Chlamydomonas reinhardtii Plastid lipid-associated protein/fibrillin conserved domain-containing protein (CHLRE_03g197650v5)

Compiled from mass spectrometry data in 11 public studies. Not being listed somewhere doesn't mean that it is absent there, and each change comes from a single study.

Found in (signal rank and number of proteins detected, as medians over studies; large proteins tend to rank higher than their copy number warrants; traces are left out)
  cultured cells: no. 1400 of 3200 (10 studies, middle half 1000 to 1800)

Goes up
  high light for 24 h vs normal light [Chlamydomonas reinhardtii cells grown photoautotrophically in TP medium (strains CC-124, CC-125 and CC-4375 IFT46::YFP)]: 3x (n=12)
  very low CO2 (24 h) vs high CO2, in CP12 deletion mutant [Chlamydomonas reinhardtii CC-4349 cells grown photoautotrophically]: 1.6x (n=6)